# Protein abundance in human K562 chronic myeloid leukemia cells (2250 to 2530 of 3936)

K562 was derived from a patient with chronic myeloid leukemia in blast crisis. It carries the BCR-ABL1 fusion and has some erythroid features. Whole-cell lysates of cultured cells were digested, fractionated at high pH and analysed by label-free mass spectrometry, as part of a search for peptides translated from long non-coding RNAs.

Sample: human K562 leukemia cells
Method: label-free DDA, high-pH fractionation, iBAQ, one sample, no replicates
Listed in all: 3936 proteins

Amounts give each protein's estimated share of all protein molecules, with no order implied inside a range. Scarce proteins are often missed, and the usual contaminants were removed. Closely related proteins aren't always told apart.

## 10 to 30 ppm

ABCB10
ABCB7
ABHD11
ACAA1
ACADSB
ACBD3
ACBD6
ACSL4
ADAM10
AFG2A
ALDH4A1
ANKRD28
AP2A2
ARAF
ARIH1
ATAD1
ATG7
ATP6V1C1
AVL9
BACC1
BAG5
BAZ1B
BCKDHA
BCS1L
BMS1
BRD4
C4orf33
CA2
CALCOCO2
CBX8
CCDC134
CCDC51
CCNB2
CCNH
CDCA2
CDK12
CENPV
CHAF1A
CHMP4A
CIZ1
CMAS
CMTR1
CPOX
CRK
CTH
CUL3
CUTC
CWF19L1
CYFIP1
DDX20
DDX31
DDX52
DHPS
DIPK2A
DKFZp686O15119
DNAJC13
DOCK8
DPP9
DPY19L1
DPYSL2
DTNBP1
DYNC1LI2
ECD
EIF2AK1
ELF2
ERCC2
ESF1
ESS2
EZH2
FADS1
FAM136A
FANCI
FBXO3
FN3KRP
GBE1
GLA
GOLGA5
GPD2
GPX4
GRN
GSTM4/GSTM1
GTF2H2/GTF2H2C
GTPBP10
GULP1
HAUS3
HCCS
HIRA
HNRNPLL
HS1BP3
HSCB
HSD17B7
HTATIP2
IDI1
IFT88
IKZF3
INTS13
IPO4
KIAA1191
KIF23
KLC2
KLHDC3
LCP2
LPCAT1
MACF1
MAP1S
MAP3K4
MARK2
MDC1
MED17
MID1IP1
MIS12
MON1B
MRPL45
MRPS12
MRPS16
MTMR9
MTOR
NAB2
NADSYN1
NDC80
NEDD4
NEK7
NEK9
NES
NIBAN2
NIT2
NOL6
NOMO2/NOMO3/NOMO1
NUCB2
NUDT15
NUDT2
ODR4
ORC1
ORC3
ORC5
OSBPL8
OXCT1
OXSM
PAPOLA
PDCD2L
PDIA5
PI4KA
PIGK
PKMYT1
PKN1
POFUT1
POLD1
POLE
POLG
POP1
PPP3CB
PPP4R1
PPP5C
PRTFDC1
PSMB8
PTGES2
PTGFRN
RAB24
RAD51
RAF1
RBM12B
RBM25
RCN1
REPIN1
REPS1
RINT1
RNF25
RNMT
RTF1
RXRB/RXRA
SCAF1
SCAF8
SCP2
SCYL1
SDHB
SDSL
SEC23IP
SEC24A
SH3BP1/BARGIN
SHKBP1
SHMT1
SHPK
SIN3A
SLAIN2
SLC25A24
SNX27
SPRYD7
SPTA1
SRPK2
STAG1
STAG2
STARD3NL
STK40
STRBP
SUN1
SUPV3L1
TACC1
TAMM41
TARS2
TCF12
TENT4B
THUMPD1
TIPRL
TMEM209
TMX3
TONSL
TOP3B
TRAF6
TRAPPC9
TRIM21
TRIP10
TRUB1
TSEN34
TXNIP
TYW1
UBAC2
UBQLN2
UBR1
UBXN6
UGDH
UHRF1
URB1
USP39
USP9X
UTP20
VARS2
VASP
VPS33A
VPS35L
WAC
WDR6
WT1
XPNPEP1
XPNPEP3
XPO4
XRCC1
ZC3H4
ZMIZ2/ZMIZ1
ZMYND8
ZNF22
ZNF385A
ZNF638

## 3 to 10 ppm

ACAD8
ACOX1
ARFGEF1
ARMC8
CARS2
CHLSN
DICER1
EEF2K
FBXO9
GMPR2
GNL2
HSPE1-MOB4
HTATSF1
IDH3B
IREB2
KDM5B
KIF21A
MIEF1
MMUT
MTMR4
PITHD1
PLOD2
QRSL1
RAP1GDS1
RPTOR
RUNX1
SCAMP1
SCRIB
SMG9
SORBS3
TELO2
TRMT61A
TRMU
TSC1
UBR5
VPS26B
VPS37A
WDR4
WRN